# Whole-cell proteome of Zymomonas mobilis ZM4 and its inhibitor-tolerant derivative ZM532 (1 to 361 of 1445)

Zymomonas mobilis is an ethanol-producing bacterium that ferments glucose through the Entner–Doudoroff pathway and is a candidate biocatalyst for ethanol from lignocellulosic biomass. Acetic acid and furfural released during pretreatment of plant biomass inhibit its growth. This profile pools cultures of the wild-type strain ZM4 and of ZM532, a strain made by genome shuffling for tolerance to these inhibitors, grown with and without acetic acid and furfural.

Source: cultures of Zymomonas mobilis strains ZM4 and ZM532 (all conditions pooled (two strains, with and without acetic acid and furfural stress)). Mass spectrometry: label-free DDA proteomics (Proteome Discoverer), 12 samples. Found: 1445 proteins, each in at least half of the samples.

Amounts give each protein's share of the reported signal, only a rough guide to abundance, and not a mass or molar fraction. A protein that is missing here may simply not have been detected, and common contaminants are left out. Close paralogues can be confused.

gene or accession,name,share (%)
tuf,Elongation factor Tu,4.1
gap,Glyceraldehyde-3-phosphate dehydrogenase,3.4
WP_014500653.1,pyruvate kinase,3
WP_012817582.1,chaperonin GroEL,3
pdc,Pyruvate decarboxylase,2.8
eno,Enolase,2.4
WP_014500718.1,F0F1 ATP synthase subunit beta,1.8
atpA,ATP synthase subunit alpha,1.7
pgk,Phosphoglycerate kinase,1.5
rplL,Large ribosomal subunit protein bL12,1.5
fusA,Elongation factor G,1.4
dnaK,Chaperone protein DnaK,1.4
edd,Phosphogluconate dehydratase,1.2
WP_011241532.1,30S ribosomal protein S1,1.2
WP_012817053.1,trigger factor,0.93
adhB,Alcohol dehydrogenase 2,0.9
rplD,Large ribosomal subunit protein uL4,0.89
eda,2-dehydro-3-deoxy-phosphogluconate aldolase,0.88
gpmA,"2,3-bisphosphoglycerate-dependent phosphoglycerate mutase",0.88
rpoC,DNA-directed RNA polymerase subunit beta',0.87
rplI,Large ribosomal subunit protein bL9,0.87
ilvC,Ketol-acid reductoisomerase (NADP(+)),0.84
WP_014500602.1,Gfo/Idh/MocA family oxidoreductase,0.83
WP_041573427.1,DNA-directed RNA polymerase subunit beta,0.8
rpsG,Small ribosomal subunit protein uS7,0.79
WP_041573373.1,cold-shock protein,0.77
WP_014500501.1,30S ribosomal protein S9,0.76
rpsC,Small ribosomal subunit protein uS3,0.74
rpsB,Small ribosomal subunit protein uS2,0.73
zwf,Glucose-6-phosphate 1-dehydrogenase,0.72
groES,Co-chaperonin GroES,0.7
rpsD,Small ribosomal subunit protein uS4,0.69
rpsE,Small ribosomal subunit protein uS5,0.67
rplJ,Large ribosomal subunit protein uL10,0.66
rplC,Large ribosomal subunit protein uL3,0.64
rplB,Large ribosomal subunit protein uL2,0.59
WP_014500853.1,polyribonucleotide nucleotidyltransferase,0.58
rplA,Large ribosomal subunit protein uL1,0.57
rplE,Large ribosomal subunit protein uL5,0.57
WP_011241122.1,IMP dehydrogenase,0.56
WP_011241518.1,antibiotic biosynthesis monooxygenase,0.55
rplX,Large ribosomal subunit protein uL24,0.55
rpsP,Small ribosomal subunit protein bS16,0.53
WP_011240290.1,glucokinase,0.51
rpsM,Small ribosomal subunit protein uS13,0.5
WP_012817274.1,30S ribosomal protein S10,0.5
rplW,Large ribosomal subunit protein uL23,0.49
rplY,Large ribosomal subunit protein bL25,0.47
WP_014500817.1,formate--tetrahydrofolate ligase,0.43
WP_011240398.1,type I glutamate--ammonia ligase,0.43
WP_014500338.1,glucose-6-phosphate isomerase,0.43
tsf,Elongation factor Ts,0.42
WP_014500277.1,OmpA family protein,0.4
WP_011241206.1,ATP-dependent chaperone ClpB,0.39
rpsQ,Small ribosomal subunit protein uS17,0.39
rplK,Large ribosomal subunit protein uL11,0.38
WP_011240939.1,Lrp/AsnC family transcriptional regulator,0.38
rpsO,Small ribosomal subunit protein uS15,0.37
rplF,Large ribosomal subunit protein uL6,0.37
WP_011240124.1,peptidoglycan-associated lipoprotein Pal,0.36
rplS,Large ribosomal subunit protein bL19,0.36
rplQ,Large ribosomal subunit protein bL17,0.36
WP_011241052.1,alcohol dehydrogenase AdhP,0.36
metK,S-adenosylmethionine synthase,0.35
rplN,Large ribosomal subunit protein uL14,0.34
atpH,ATP synthase subunit delta,0.34
WP_014500856.1,translation initiation factor IF-2,0.34
rpmC,Large ribosomal subunit protein uL29,0.34
WP_011241248.1,translational GTPase TypA,0.34
rpmE,Large ribosomal subunit protein bL31,0.34
WP_014500443.1,5-methyltetrahydropteroyltriglutamate--homocysteine S-methyltransferase,0.33
WP_012817205.1,,0.32
WP_014500386.1,glutamate synthase large subunit,0.31
rpoA,DNA-directed RNA polymerase subunit alpha,0.31
WP_011241515.1,M1 family metallopeptidase,0.31
rpsH,Small ribosomal subunit protein uS8,0.31
WP_012817004.1,argininosuccinate synthase,0.29
WP_014500970.1,threonine synthase,0.28
rplV,Large ribosomal subunit protein uL22,0.28
WP_011240579.1,acetolactate synthase large subunit,0.28
rpsF,Small ribosomal subunit protein bS6,0.27
WP_011241190.1,aspartate-semialdehyde dehydrogenase,0.27
frk,Fructokinase,0.26
WP_014501171.1,phosphoenolpyruvate carboxylase,0.26
hisD,Histidinol dehydrogenase,0.25
WP_011240940.1,hypothetical protein,0.25
WP_011240265.1,pyridoxal phosphate-dependent aminotransferase,0.25
glyA,Serine hydroxymethyltransferase,0.23
WP_014500857.1,transcription termination/antitermination protein NusA,0.23
WP_011240189.1,HU family DNA-binding protein,0.23
gatA,Glutamyl-tRNA(Gln) amidotransferase subunit A,0.22
WP_014501110.1,carbamoyl-phosphate synthase large subunit,0.21
WP_014500639.1,3-deoxy-7-phosphoheptulonate synthase,0.21
WP_014500522.1,alanine--tRNA ligase,0.21
WP_014500764.1,phosphomannomutase/phosphoglucomutase,0.21
rplR,Large ribosomal subunit protein uL18,0.21
WP_011241477.1,peroxiredoxin,0.21
atpG,ATP synthase gamma chain,0.2
rpsK,Small ribosomal subunit protein uS11,0.2
WP_014500847.1,50S ribosomal protein L15,0.2
WP_011240748.1,50S ribosomal protein L13,0.2
WP_011240867.1,deoxyhypusine synthase,0.19
WP_011241402.1,aspartate kinase,0.19
ispG,4-hydroxy-3-methylbut-2-en-1-yl diphosphate synthase (flavodoxin),0.19
WP_011241711.1,transcription termination factor Rho,0.19
WP_011240974.1,OmpH family outer membrane protein,0.19
WP_011240943.1,NAD(P)/FAD-dependent oxidoreductase,0.19
rplP,Large ribosomal subunit protein uL16,0.18
WP_014500793.1,aspartate aminotransferase family protein,0.18
WP_014501181.1,6-phosphogluconolactonase,0.18
WP_011240123.1,Tol-Pal system protein TolB,0.18
WP_014500822.1,peptidylprolyl isomerase,0.17
WP_014500613.1,aminotransferase class V-fold PLP-dependent enzyme,0.17
WP_012817455.1,adenosylhomocysteinase,0.17
WP_014500589.1,aspartate--tRNA ligase,0.16
WP_011240844.1,hypothetical protein,0.16
WP_011240427.1,30S ribosomal protein S19,0.16
WP_014500612.1,3-isopropylmalate dehydrogenase,0.16
WP_011240418.1,30S ribosomal protein S12,0.16
WP_025420136.1,hopanoid biosynthesis associated radical SAM protein HpnJ,0.16
WP_014500982.1,PLP-dependent aminotransferase family protein,0.16
WP_014501210.1,insulinase family protein,0.16
WP_014500619.1,adenylosuccinate lyase,0.16
grpE,Protein GrpE,0.15
WP_014501017.1,dihydroxy-acid dehydratase,0.15
WP_011241473.1,LL-diaminopimelate aminotransferase,0.14
gatB,Aspartyl/glutamyl-tRNA(Asn/Gln) amidotransferase subunit B,0.14
WP_011240488.1,tryptophan synthase subunit beta,0.13
WP_014501206.1,leucine--tRNA ligase,0.13
WP_011241291.1,ribose-phosphate pyrophosphokinase,0.13
WP_012817529.1,bifunctional phosphoribosylaminoimidazolecarboxamide formyltransferase/IMP cyclohydrolase,0.13
WP_014501162.1,phenylalanine--tRNA ligase subunit beta,0.13
WP_012817100.1,adenosyl-hopene transferase HpnH,0.13
WP_014500566.1,threonine--tRNA ligase,0.13
WP_014500636.1,ribonuclease E/G,0.13
WP_014500760.1,isoleucine--tRNA ligase,0.13
rpoZ,DNA-directed RNA polymerase subunit omega,0.12
WP_011241373.1,RNA polymerase sigma factor RpoD,0.12
pyrG,CTP synthase,0.12
WP_012817424.1,ATP-dependent protease ATPase subunit HslU,0.12
clpX,ATP-dependent Clp protease ATP-binding subunit ClpX,0.12
WP_011241440.1,enoyl-ACP reductase FabI,0.12
rpmD,Large ribosomal subunit protein uL30,0.12
WP_014501026.1,iron-containing alcohol dehydrogenase,0.12
WP_014501071.1,adenylosuccinate synthase,0.12
WP_014501113.1,hypothetical protein,0.11
WP_014500585.1,M13 family metallopeptidase,0.11
WP_014500298.1,leucyl aminopeptidase,0.11
WP_014500975.1,valine--tRNA ligase,0.11
WP_011241462.1,MotA/TolQ/ExbB proton channel family protein,0.11
sucC,Succinate--CoA ligase [ADP-forming] subunit beta,0.11
WP_014501027.1,argininosuccinate lyase,0.11
rplT,Large ribosomal subunit protein bL20,0.11
WP_014500374.1,phosphoserine phosphatase SerB,0.11
WP_011240372.1,triose-phosphate isomerase,0.11
pdhB,Pyruvate dehydrogenase E1 component subunit beta,0.11
WP_011241225.1,glycine--tRNA ligase subunit beta,0.11
WP_014500527.1,cell division protein FtsZ,0.11
WP_014500586.1,4-hydroxy-tetrahydrodipicolinate synthase,0.11
WP_014500652.1,YebC/PmpR family DNA-binding transcriptional regulator,0.11
WP_011240323.1,GcrA cell cycle regulator,0.11
WP_011241631.1,translation initiation factor IF-3,0.11
WP_012817119.1,arginine--tRNA ligase,0.1
WP_014500600.1,DNA gyrase subunit A,0.1
acpP,Acyl carrier protein,0.1
WP_011241142.1,low specificity L-threonine aldolase,0.1
WP_014500537.1,phosphoribosylformylglycinamidine synthase subunit PurL,0.1
WP_014500280.1,aminopeptidase N,0.1
WP_014500816.1,ribosome biogenesis GTPase Der,0.1
WP_011240137.1,energy-dependent translational throttle protein EttA,0.098
WP_014500579.1,CsbD family protein,0.097
leuC,3-isopropylmalate dehydratase large subunit,0.096
WP_011240584.1,organic hydroperoxide resistance protein,0.095
WP_012817545.1,assimilatory sulfite reductase (NADPH) hemoprotein subunit,0.094
trpA,Tryptophan synthase alpha chain,0.094
WP_011241279.1,inorganic diphosphatase,0.094
hcp,Hydroxylamine reductase,0.093
frr,Ribosome-recycling factor,0.092
rpmB,Large ribosomal subunit protein bL28,0.092
hisC,Histidinol-phosphate aminotransferase,0.091
glf,Glucose facilitated diffusion protein,0.091
WP_011241196.1,MucR family transcriptional regulator,0.09
WP_014501129.1,DNA topoisomerase (ATP-hydrolyzing) subunit B,0.09
WP_014500836.1,BamA/TamA family outer membrane protein,0.09
WP_017466242.1,phenylalanine--tRNA ligase subunit alpha,0.088
rpmA,Large ribosomal subunit protein bL27,0.088
WP_011240258.1,inositol monophosphatase,0.088
WP_011240724.1,DUF1013 domain-containing protein,0.087
WP_014500778.1,endopeptidase La,0.087
WP_011240181.1,Do family serine endopeptidase,0.087
WP_011241255.1,electron transfer flavoprotein subunit beta/FixA family protein,0.086
WP_014500943.1,glutamate--tRNA ligase,0.085
WP_011240910.1,signal recognition particle protein,0.085
WP_014500318.1,glutamine-hydrolyzing GMP synthase,0.084
rpsU,Small ribosomal subunit protein bS21,0.083
WP_014500580.1,sulfur carrier protein ThiS,0.083
WP_011241430.1,bifunctional aspartate transaminase/aspartate 4-decarboxylase,0.082
purC,Phosphoribosylaminoimidazole-succinocarboxamide synthase,0.081
WP_011240832.1,DNA polymerase III subunit beta,0.079
WP_012817078.1,branched-chain amino acid aminotransferase,0.079
WP_014501143.1,amidophosphoribosyltransferase,0.078
WP_012817597.1,redox-regulated ATPase YchF,0.077
rpsT,Small ribosomal subunit protein bS20,0.076
WP_011241200.1,DEAD/DEAH box helicase,0.076
ispH,4-hydroxy-3-methylbut-2-enyl diphosphate reductase,0.076
WP_011241369.1,glutamine-hydrolyzing carbamoyl-phosphate synthase small subunit,0.076
WP_014500631.1,methyl-accepting chemotaxis protein,0.075
WP_011240563.1,,0.074
WP_014500829.1,homoserine dehydrogenase,0.074
WP_012817173.1,acetyl-CoA carboxylase biotin carboxylase subunit,0.074
WP_038259222.1,ATP-dependent metallopeptidase FtsH/Yme1/Tma family protein,0.073
WP_014500369.1,1-deoxy-D-xylulose-5-phosphate reductoisomerase,0.073
WP_014501066.1,TonB-dependent receptor,0.073
WP_014500347.1,type I DNA topoisomerase,0.072
WP_014500716.1,23S rRNA (guanosine(2251)-2'-O)-methyltransferase RlmB,0.072
WP_011240379.1,"3,4-dihydroxy-2-butanone-4-phosphate synthase",0.071
WP_011240872.1,ribonucleoside triphosphate reductase,0.071
WP_014500806.1,"2,3,4,5-tetrahydropyridine-2,6-dicarboxylate N-succinyltransferase",0.071
WP_011240842.1,Hsp20 family protein,0.07
WP_014501016.1,3-phosphoshikimate 1-carboxyvinyltransferase,0.07
WP_014500915.1,NADPH-dependent assimilatory sulfite reductase flavoprotein subunit,0.07
WP_014500590.1,Ppx/GppA family phosphatase,0.069
WP_014500641.1,transketolase,0.068
WP_014500628.1,NAD(P)-dependent oxidoreductase,0.068
WP_014500476.1,preprotein translocase subunit SecA,0.068
WP_011241022.1,ribose 5-phosphate isomerase B,0.067
WP_014500490.1,2-isopropylmalate synthase,0.067
fabZ,3-hydroxyacyl-[acyl-carrier-protein] dehydratase FabZ,0.067
WP_014500333.1,3-oxoacyl-ACP reductase FabG,0.067
WP_014500398.1,methionine--tRNA ligase,0.067
WP_014500310.1,c-type cytochrome,0.067
WP_014500592.1,phosphoribosylformylglycinamidine cyclo-ligase,0.066
greA,Transcription elongation factor GreA,0.066
clpP,ATP-dependent Clp protease proteolytic subunit,0.066
WP_011241317.1,transcription antitermination factor NusB,0.066
WP_014501072.1,ATP phosphoribosyltransferase regulatory subunit,0.066
WP_025420180.1,ribonuclease D,0.065
WP_014501217.1,bacterioferritin,0.065
WP_014500284.1,LysR family transcriptional regulator,0.065
WP_014500382.1,"bifunctional 2-C-methyl-D-erythritol 4-phosphate cytidylyltransferase/2-C-methyl-D-erythritol 2,4-cyclodiphosphate synthase",0.065
WP_014501165.1,histidine--tRNA ligase,0.065
WP_014501049.1,LysR family transcriptional regulator,0.064
WP_014500759.1,bifunctional riboflavin kinase/FAD synthetase,0.064
proS,Proline--tRNA ligase,0.063
rplU,Large ribosomal subunit protein bL21,0.063
WP_014501203.1,FAD-binding oxidoreductase,0.063
WP_011241310.1,cobaltochelatase subunit CobS,0.062
WP_011241454.1,orotate phosphoribosyltransferase,0.062
WP_014501138.1,formate C-acetyltransferase,0.062
adk,Adenylate kinase,0.062
WP_011240325.1,ornithine carbamoyltransferase,0.061
WP_011241594.1,ribonuclease J,0.061
WP_011240321.1,ATP-dependent Clp protease ATP-binding subunit ClpA,0.061
WP_014500371.1,outer membrane protein assembly factor BamA,0.061
WP_012817384.1,SDR family oxidoreductase,0.06
WP_011240609.1,transcription termination/antitermination factor NusG,0.06
WP_041573416.1,TldD/PmbA family protein,0.06
WP_014500499.1,lysine--tRNA ligase,0.06
WP_014500944.1,citrate synthase,0.059
rpmG,Large ribosomal subunit protein bL33,0.059
WP_014501039.1,NAD-dependent succinate-semialdehyde dehydrogenase,0.059
WP_011240744.1,chemotaxis-specific protein-glutamate methyltransferase CheB,0.058
WP_014500848.1,aconitate hydratase,0.058
WP_014500849.1,NADP-dependent isocitrate dehydrogenase,0.056
WP_011241210.1,TolC family protein,0.056
WP_014500596.1,fatty acyl-AMP ligase,0.056
WP_014501155.1,phosphoribosylformylglycinamidine synthase subunit PurS,0.056
WP_012817029.1,5'/3'-nucleotidase SurE,0.056
WP_014500384.1,sigma-54-dependent Fis family transcriptional regulator,0.056
WP_011240722.1,polyprenyl synthetase family protein,0.056
WP_012817277.1,pyruvate dehydrogenase complex dihydrolipoamide acetyltransferase,0.056
WP_011241080.1,threonine ammonia-lyase,0.055
rpsN,Small ribosomal subunit protein uS14,0.055
WP_011240194.1,RidA family protein,0.055
WP_014501058.1,pyridoxine 5'-phosphate synthase,0.054
WP_014500372.1,biosynthetic-type acetolactate synthase large subunit,0.054
lepA,Elongation factor 4,0.053
WP_014500979.1,quinolinate synthase NadA,0.053
WP_011241262.1,3-deoxy-8-phosphooctulonate synthase,0.053
WP_014500423.1,ribonucleoside-diphosphate reductase subunit alpha,0.053
WP_080502949.1,50S ribosomal protein L34,0.052
WP_011241607.1,porphobilinogen synthase,0.052
serS,Serine--tRNA ligase,0.051
WP_014500814.1,tetratricopeptide repeat protein,0.051
WP_011240735.1,squalene synthase HpnC,0.05
WP_011240200.1,response regulator transcription factor,0.05
hisA,1-(5-phosphoribosyl)-5-[(5-phosphoribosylamino)methylideneamino] imidazole-4-carboxamide isomerase,0.05
WP_014501029.1,diaminopimelate decarboxylase,0.049
WP_011241344.1,bacterioferritin,0.049
WP_012817374.1,metalloprotease TldD,0.049
WP_014500442.1,bifunctional hydroxymethylpyrimidine kinase/phosphomethylpyrimidine kinase,0.049
WP_014501090.1,2-nitropropane dioxygenase,0.048
WP_014500697.1,glutamine--fructose-6-phosphate transaminase (isomerizing),0.047
WP_014500886.1,flagellar hook-basal body complex protein,0.047
WP_011240967.1,acetolactate synthase small subunit,0.047
WP_011240946.1,NAD(P)-dependent oxidoreductase,0.047
WP_014500878.1,3-dehydroquinate synthase,0.047
WP_014501109.1,GatB/YqeY domain-containing protein,0.047
WP_041573369.1,SDR family oxidoreductase,0.047
dapB,4-hydroxy-tetrahydrodipicolinate reductase,0.047
WP_014500484.1,polysaccharide export protein,0.046
WP_014501172.1,acetylglutamate kinase,0.046
WP_014500864.1,succinate--CoA ligase subunit alpha,0.046
rpsR,Small ribosomal subunit protein bS18,0.046
WP_014500952.1,peptidase U32,0.045
WP_011240168.1,CarD family transcriptional regulator,0.045
WP_014500477.1,bifunctional glutamate N-acetyltransferase/amino-acid acetyltransferase ArgJ,0.045
WP_011241612.1,alkene reductase,0.045
WP_014500599.1,YfdX family protein,0.044
WP_014500529.1,undecaprenyldiphospho-muramoylpentapeptide beta-N-acetylglucosaminyltransferase,0.044
WP_014500866.1,50S ribosomal protein L11 methyltransferase,0.044
WP_011240981.1,UMP kinase,0.043
WP_011240260.1,thiamine phosphate synthase,0.043
WP_012817005.1,calcium-binding protein,0.043
WP_011240829.1,aldo/keto reductase,0.043
WP_014500289.1,HAMP domain-containing histidine kinase,0.043
WP_014500967.1,ketoacyl-ACP synthase III,0.043
WP_011241529.1,hypothetical protein,0.043
efp,Elongation factor P,0.043
hisG,ATP phosphoribosyltransferase,0.043
tyrS,Tyrosine--tRNA ligase,0.042
WP_014501120.1,1-deoxy-D-xylulose-5-phosphate synthase,0.042
WP_014500669.1,Cys-tRNA(Pro) deacylase,0.042
pdxH,Pyridoxine/pyridoxamine 5'-phosphate oxidase,0.042
WP_011240187.1,ATP synthase F1 subunit epsilon,0.041
WP_014500724.1,D-lactate dehydrogenase,0.041
WP_014500513.1,YbaB/EbfC family nucleoid-associated protein,0.041
WP_011241211.1,HlyD family secretion protein,0.041
WP_011240049.1,PhoH family protein,0.041
recA,Protein RecA,0.041
WP_014500413.1,superoxide dismutase,0.041
WP_011241083.1,beta-ketoacyl-ACP synthase II,0.041
WP_014500400.1,D-alanyl-D-alanine carboxypeptidase,0.041
WP_014501105.1,membrane protein insertase YidC,0.041
WP_011241547.1,electron transport complex subunit RsxA,0.04
WP_014501147.1,squalene--hopene cyclase,0.04
atpB,ATP synthase subunit a,0.04
WP_014500825.1,COQ9 family protein,0.039
WP_011240461.1,DUF448 domain-containing protein,0.039
WP_014501180.1,electron transfer flavoprotein subunit alpha,0.039
WP_014501073.1,phosphoglycerate dehydrogenase,0.039
WP_014500918.1,sulfate adenylyltransferase subunit CysN,0.039
WP_014501115.1,pyruvate dehydrogenase (acetyl-transferring) E1 component subunit alpha,0.039
WP_014501150.1,single-stranded DNA-binding protein,0.039
secB,Protein-export protein SecB,0.039
WP_014500762.1,cystathionine beta-lyase,0.039
WP_014500569.1,tetratricopeptide repeat protein,0.038
WP_014500285.1,NAD(P)H:quinone oxidoreductase,0.038
WP_014500963.1,DNA mismatch repair protein MutS,0.038
WP_014500417.1,phosphate ABC transporter substrate-binding protein PstS,0.038
WP_014501160.1,DUF2093 domain-containing protein,0.038
WP_011241621.1,protein translocase subunit SecD,0.038
murA,UDP-N-acetylglucosamine 1-carboxyvinyltransferase,0.037
WP_014500810.1,,0.037
WP_012817126.1,UDP-N-acetylmuramate--L-alanine ligase,0.036
WP_014500481.1,copper-translocating P-type ATPase,0.036
WP_014500951.1,signal peptide peptidase SppA,0.036
WP_014500815.1,PQQ-binding-like beta-propeller repeat protein,0.036
WP_011241622.1,preprotein translocase subunit YajC,0.036
WP_014501127.1,excinuclease ABC subunit UvrA,0.036
WP_014500746.1,phosphoribosylamine--glycine ligase,0.036

Besides elongation factor Tu and the chaperonin GroEL, the most abundant proteins are the enzymes of Zymomonas glucose fermentation: glyceraldehyde-3-phosphate dehydrogenase, pyruvate kinase, enolase, pyruvate decarboxylase and alcohol dehydrogenase 2, together with the Entner–Doudoroff enzymes phosphogluconate dehydratase and 2-dehydro-3-deoxy-phosphogluconate aldolase, plus glucose-6-phosphate dehydrogenase and glucokinase. Other chaperones (GroES, DnaK, trigger factor) and many ribosomal proteins also rank high. Because both strains and both conditions are combined, the ranking describes the two strains together and not any one strain or treatment.